**Sushi domain-containing protein 3 (Susd3) in Mus musculus [Q9D176]**

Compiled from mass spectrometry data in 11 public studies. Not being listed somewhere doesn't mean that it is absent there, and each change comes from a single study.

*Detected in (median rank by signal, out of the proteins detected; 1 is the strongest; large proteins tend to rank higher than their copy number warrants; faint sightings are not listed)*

  microglia	#3300 of 7400 (3 studies, 2700 to 4000)
  testis	#4300 of 7800 (2 studies, 4000 to 4700)

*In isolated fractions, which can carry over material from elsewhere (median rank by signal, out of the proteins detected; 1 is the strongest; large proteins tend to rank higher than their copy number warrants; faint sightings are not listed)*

  cytotoxic T cells, extracellular vesicles	#380 of 1500 (1 study)
  T-cell blasts, exosomes	#780 of 3500 (1 study)

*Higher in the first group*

  FOXK1 overexpression vs empty vector, both activated with CD3/CD28 for 48 h, in primary CD4+ T cells from mice transduced with a Foxk1 vector vs primary CD4+ T cells from mice transduced with an empty vector: 2.3x (n=4)
  CD3/CD28 activation for 48 h vs non-stimulated, empty vector, in primary CD4+ T cells from mice transduced with an empty vector: 1.7x (n=4)
  IL-4 vs untreated, in cultured primary mouse mast cells: 4.1x (n=4)
  IgE and IL-4 vs untreated, in cultured primary mouse mast cells: 4.6x (n=4)
  IL-4 and IL-33 vs untreated, in cultured primary mouse mast cells: 3.5x (n=4)
  IgE, IL-4 and IL-33 vs untreated, in cultured primary mouse mast cells: 3.2x (n=4)

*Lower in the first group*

  methyl beta-cyclodextrin (24 h) vs vehicle, in membrane fraction of bone marrow cells from INR leukemic mice cultured ex vivo: 1.7x (n=3)
  APP NL-G-F knock-in vs wild type, 12 months old, in CD11b-positive microglia isolated from cerebrum of mice: 3.5x (n=3)

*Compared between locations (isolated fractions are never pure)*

  exosomes vs parental cell lysate, in Mus musculus T-cell blasts: 39x higher (n=3)

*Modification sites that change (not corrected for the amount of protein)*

  S202 and/or T205 phosphorylation (Q9D176): Ybx1 shRNA knockdown vs non-targeting shRNA, in mouse Ba/F3 pro-B cells expressing JAK2 V617F: 1.9x lower (n=4)